## Arf4 – ADP-ribosylation factor 4, Mus musculus (entries 1 to 199 of 398)

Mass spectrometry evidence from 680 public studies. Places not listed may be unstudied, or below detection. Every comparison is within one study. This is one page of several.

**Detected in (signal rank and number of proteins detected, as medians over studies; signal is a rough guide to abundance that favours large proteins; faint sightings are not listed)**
granulosa cells [rank 69 of 3200 (1 study)]
Paneth cells [rank 100 of 4600 (1 study)]
Paneth cells (Mus musculus with Salmonella enterica) [rank 120 of 4600 (1 study)]
primary neurons [rank 210 of 9200 (1 study)]
proximal colon [rank 180 of 5900 (1 study)]
lacrimal gland [rank 94 of 1500 (1 study)]
GT1-7 cells [rank 150 of 3700 (1 study)]
pancreas [rank 240 of 7000 (3 studies, 160 to 1000)]
large intestine [rank 260 of 7300 (1 study)]
calvarial osteoblasts [rank 220 of 4800 (1 study)]
stomach [rank 310 of 7700 (3 studies, 250 to 880)]
intestinal epithelial cells [rank 310 of 7300 (1 study)]
distal colon [rank 280 of 6000 (1 study)]
hepatoma cells [rank 340 of 8600 (1 study)]
hematopoietic progenitor cells [rank 310 of 6600 (1 study)]
spinal cord macrophages [rank 350 of 8400 (1 study)]
visceral adipose tissue [rank 300 of 6300 (2 studies, 200 to 410)]
subcutaneous adipose tissue [rank 310 of 6200 (2 studies, 190 to 420)]
gonadal white adipocytes [rank 370 of 7600 (1 study)]
pancreatic epithelial cells [rank 310 of 5400 (1 study)]
MEF cells [rank 310 of 5100 (1 study)]
pancreatic cancer organoids [rank 330 of 5100 (1 study)]
prostate [rank 270 of 3100 (2 studies, 220 to 310)]
humerus [rank 75 of 240 (1 study)]
mast cells [rank 390 of 6600 (1 study)]
tenocytes [rank 400 of 6200 (1 study)]
cardiac outflow tract [rank 420 of 6200 (1 study)]
gonadal adipose tissue [rank 440 of 6400 (1 study)]
cortical neurons [rank 410 of 5500 (7 studies, 200 to 4300)]
cultured microglia [rank 470 of 7000 (1 study)]
forepaw [rank 330 of 3500 (1 study)]
thoracic aorta [rank 510 of 7900 (1 study)]
kidney tubules [rank 450 of 6100 (2 studies, 420 to 480)]
adipose tissue [rank 470 of 6500 (1 study)]
embryonic fibroblasts [rank 400 of 4700 (23 studies, middle half 340 to 980)]
lung adenocarcinoma cells [rank 470 of 5500 (1 study)]
peritoneal macrophages [rank 520 of 6800 (1 study)]
Hepa 1-6 cells [rank 520 of 6100 (2 studies, 510 to 530)]
thymus [rank 590 of 7900 (2 studies, 470 to 710)]
colon (Mus musculus with Citrobacter rodentium) [rank 470 of 4700 (1 study)]
IMG microglial cells [rank 610 of 7700 (2 studies, 440 to 780)]
small intestine [rank 570 of 6900 (1 study)]
pancreatic islets [rank 520 of 5500 (5 studies, 320 to 1100)]
splenic red pulp macrophages [rank 570 of 6400 (1 study)]
paw skin [rank 600 of 6900 (2 studies, 510 to 690)]
alveolar macrophages [rank 470 of 4000 (1 study)]
ileum [rank 450 of 3600 (2 studies, 440 to 460)]
C2C12 myotubes [rank 460 of 3800 (3 studies, 370 to 1500)]
Hoxb8 progenitor cells [rank 520 of 4800 (1 study)]
cancer-associated fibroblasts [rank 560 of 5500 (1 study)]
pancreatic cancer cells [rank 640 of 7100 (1 study)]
C2C12 cells [rank 650 of 7200 (1 study)]
nucleus pulposus [rank 510 of 4300 (1 study)]
γδT17 cells [rank 640 of 6100 (1 study)]
microglia [rank 630 of 6000 (9 studies, middle half 580 to 1100)]
preosteoclasts [rank 630 of 5600 (1 study)]
skin [rank 430 of 2600 (4 studies, 340 to 1400)]
back skin [rank 510 of 3600 (1 study)]
dorsal root ganglion [rank 760 of 7900 (3 studies, 650 to 3000)]
3T3-L1 adipocytes [rank 470 of 3000 (1 study)]
subcutaneous white adipose tissue [rank 670 of 5900 (2 studies, 410 to 930)]
bone marrow [rank 600 of 4400 (4 studies, 350 to 1700)]
somites [rank 800 of 7500 (1 study)]
gastric epithelial cells [rank 620 of 4400 (1 study)]
anterior presomitic mesoderm [rank 820 of 7500 (1 study)]
MPC3 cells [rank 480 of 2500 (1 study)]
lymph node fibroblastic reticular cells [rank 500 of 2800 (1 study)]
Pfa1 cells [rank 610 of 4100 (1 study)]
intestine [rank 830 of 7600 (3 studies, 390 to 1100)]
hepatocellular carcinoma tumor [rank 320 of 1100 (1 study)]
posterior presomitic mesoderm [rank 830 of 7400 (1 study)]
peritoneal mast cells [rank 670 of 4700 (1 study)]
RIL-175 cells [rank 440 of 1900 (1 study)]
Hoxb8-derived neutrophils [rank 640 of 3900 (1 study)]
glomerulus [rank 670 of 4200 (3 studies, 600 to 1100)]
colon [rank 590 of 3300 (12 studies, middle half 270 to 710)]
CLU177 cells [rank 670 of 4100 (1 study)]
embryonic cerebral cortex [rank 820 of 6200 (2 studies, 280 to 1400)]
superior mesenteric artery [rank 520 of 2400 (1 study)]
cardiac endothelial cells [rank 490 of 2100 (1 study)]
lung tumor-derived cells [rank 450 of 1800 (1 study)]
sublingual gland [rank 680 of 3900 (1 study)]
pericytes [rank 780 of 5000 (1 study)]
cortical cultures [rank 720 of 4200 (1 study)]
neural progenitor cells [rank 540 of 2400 (3 studies, 400 to 740)]
tail tendon [rank 540 of 2300 (1 study)]
leukemia stem cells [rank 880 of 6100 (2 studies, 680 to 1100)]
neuroblastoma tumor [rank 1000 of 8200 (2 studies, 760 to 1300)]
bEnd.3 cells [rank 840 of 5300 (2 studies, 700 to 990)]
colon absorptive progenitor cells [rank 480 of 1600 (1 study)]
spinal cord neural stem cells [rank 860 of 5400 (1 study)]
submandibular gland [rank 740 of 3900 (1 study)]
bone marrow-derived macrophages (Mus musculus with Mycobacterium avium) [rank 550 of 2100 (1 study)]
brown adipose tissue [rank 740 of 3800 (8 studies, middle half 700 to 860)]
testis [rank 870 of 5200 (9 studies, middle half 780 to 970)]
hypothalamus [rank 850 of 5000 (6 studies, 720 to 1100)]
aorta [rank 770 of 4000 (4 studies, 440 to 1400)]
Neuro-2a cells [rank 1000 of 6900 (3 studies, 690 to 1700)]
hippocampal neurons [rank 1000 of 7300 (2 studies, 530 to 1600)]
NIH-3T3 cells [rank 890 of 5300 (6 studies, 230 to 3400)]
brainstem [rank 880 of 5000 (2 studies, 520 to 1200)]
ear dermis [rank 560 of 2000 (1 study)]
round spermatids [rank 990 of 6100 (2 studies, 750 to 1200)]
jejunum [rank 950 of 5400 (3 studies, 530 to 1300)]
glomerular endothelial cells [rank 810 of 4000 (1 study)]
colon enterocytes [rank 500 of 1500 (1 study)]
ovary [rank 1100 of 6900 (2 studies, 440 to 1700)]
embryonic heart ventricle [rank 290 of 500 (1 study)]
sciatic nerve [rank 970 of 5500 (6 studies, 410 to 1500)]
marginal zone B cells [rank 920 of 4900 (1 study)]
splenic marginal zone B cells [rank 920 of 4900 (1 study)]
mesangial cells [rank 790 of 3500 (1 study)]
CD8+ T cells [rank 1100 of 6100 (12 studies, middle half 760 to 1300)]
neocortex [rank 980 of 5100 (1 study)]
suprachiasmatic nucleus [rank 530 of 1500 (1 study)]
aortic root [rank 680 of 2400 (1 study)]
neural stem cells [rank 820 of 3600 (4 studies, 250 to 1200)]
AML12 cells [rank 860 of 3900 (2 studies, 610 to 1100)]
kidney glomerulus [rank 1300 of 8800 (1 study)]
lens fiber cells [rank 680 of 2300 (1 study)]
fibroblasts [rank 1100 of 6400 (2 studies, 810 to 1500)]
cortical GFP-negative cells [rank 900 of 3900 (2 studies, 410 to 1400)]
circle of Willis [rank 910 of 4000 (1 study)]
ileum (Mus musculus with Schistosoma mansoni) [rank 470 of 1100 (1 study)]
back skin dermis [rank 630 of 1900 (1 study)]
cecum [rank 950 of 4200 (1 study)]
head [rank 1100 of 5800 (1 study)]
lung [rank 1100 of 5700 (18 studies, middle half 720 to 1600)]
spinal cord stem cell cultures [rank 1100 of 4900 (1 study)]
bone marrow-derived dendritic cells [rank 860 of 3200 (1 study)]
kidney (Mus musculus with Mouse kidney parvovirus) [rank 690 of 2100 (1 study)]
blood myeloid cells [rank 1200 of 6000 (1 study)]
reprogrammed hepatocytes [rank 940 of 3800 (1 study)]
bone marrow-derived macrophages [rank 1000 of 4300 (12 studies, middle half 620 to 1600)]
spleen [rank 1200 of 6000 (12 studies, middle half 540 to 1600)]
astrocytes [rank 1300 of 6800 (2 studies, 1100 to 1400)]
cortical cultures (Mus musculus with Human alphaherpesvirus 1) [rank 1000 of 4100 (1 study)]
midbrain [rank 1100 of 5100 (1 study)]
LM3 cells [rank 1200 of 5800 (1 study)]
peritoneal exudate cells [rank 1100 of 4700 (1 study)]
intestinal organoids [rank 1100 of 4600 (3 studies, 540 to 1300)]
cortical thymic epithelial cells [rank 860 of 2900 (1 study)]
BV-2 cells [rank 1200 of 6000 (5 studies, 690 to 2900)]
rod photoreceptors [rank 520 of 1100 (1 study)]
immortalized bone marrow-derived macrophages [rank 1200 of 5400 (2 studies, 950 to 1400)]
CT26 cells [rank 730 of 2100 (1 study)]
cerebellum [rank 1200 of 5700 (8 studies, middle half 930 to 1400)]
RAW264.7 cells [rank 1200 of 5100 (4 studies, 720 to 1300)]
kidney [rank 1200 of 5100 (25 studies, middle half 840 to 1800)]
TtT/GF cells [rank 730 of 2000 (1 study)]
skin fibroblasts [rank 1200 of 5400 (1 study)]
BMA3.1A7 cells [rank 1200 of 5500 (1 study)]
retina [rank 1200 of 4600 (10 studies, middle half 1000 to 1400)]
brain endothelial cells [rank 1000 of 3700 (4 studies, 440 to 1200)]
podocytes [rank 1300 of 5500 (2 studies, 780 to 1800)]
epididymal white adipose tissue [rank 1200 of 4600 (4 studies, 490 to 1400)]
spermatocytes [rank 1500 of 7000 (1 study)]
liver [rank 1200 of 4600 (82 studies, middle half 840 to 1700)]
cortico-hippocampal neurons [rank 1100 of 3800 (1 study)]
primary myoblasts [rank 1300 of 5000 (2 studies, 1000 to 1500)]
cortical projection neurons [rank 680 of 1400 (1 study)]
mammary tumor cells [rank 950 of 2700 (1 study)]
pluripotent stem cells [rank 1500 of 7000 (1 study)]
Y1 cells [rank 1100 of 3400 (1 study)]
immortalized macrophages [rank 1300 of 4900 (1 study)]
cortical astrocytes [rank 1100 of 3900 (2 studies, 680 to 1600)]
colon epithelial cells [rank 1300 of 4700 (5 studies, 410 to 2100)]
CD4+ T cells [rank 1500 of 6600 (8 studies, middle half 1200 to 2100)]
retinal progenitor cells [rank 1300 of 4700 (1 study)]
synovial fluid [rank 830 of 2000 (1 study)]
MIN6 cells [rank 1400 of 5600 (2 studies, 670 to 2200)]
hepatocytes [rank 1500 of 6600 (3 studies, 1100 to 1700)]
fetal liver HSPCs [rank 1200 of 3800 (1 study)]
liver-recruited macrophages [rank 1300 of 4600 (1 study)]
Pfa1 embryonic fibroblasts [rank 820 of 1900 (1 study)]
Hoxb8-derived macrophages [rank 1400 of 5100 (2 studies, 1300 to 1400)]
triceps brachii muscle [rank 850 of 2000 (1 study)]
bone marrow monocytes [rank 1200 of 4100 (1 study)]
striatum [rank 1500 of 5700 (7 studies, 200 to 4100)]
pre-B cells [rank 1100 of 3000 (2 studies, 1000 to 1100)]
activated B cells [rank 1700 of 7800 (2 studies, 1600 to 1800)]
natural killer cells [rank 1300 of 4600 (2 studies, 1000 to 1700)]
AML cells [rank 1500 of 5600 (1 study)]
embryo [rank 1500 of 5400 (2 studies, 1100 to 1900)]
colon crypt stem cells [rank 820 of 1600 (1 study)]
tendon [rank 1100 of 3000 (2 studies, 770 to 1500)]
KPK cells [rank 1300 of 3700 (1 study)]
primary hepatocytes [rank 1500 of 4900 (2 studies, 910 to 2000)]
J774A.1 cells [rank 1600 of 5900 (1 study)]
cone photoreceptors [rank 710 of 1100 (1 study)]
lung fibroblasts [rank 1800 of 7100 (1 study)]
intestinal crypts [rank 1300 of 3800 (2 studies, 400 to 2200)]
sperm [rank 1400 of 4200 (3 studies, 710 to 1700)]
pulmonary artery smooth muscle cells [rank 1000 of 2200 (1 study)]
cortex [rank 1600 of 5400 (2 studies, 960 to 2200)]
cardiomyocytes [rank 1600 of 5500 (1 study)]
Th17 cells [rank 1300 of 3100 (1 study)]
hippocampal slice culture [rank 940 of 1700 (1 study)]
Hoxb8-FL cells [rank 1200 of 2600 (1 study)]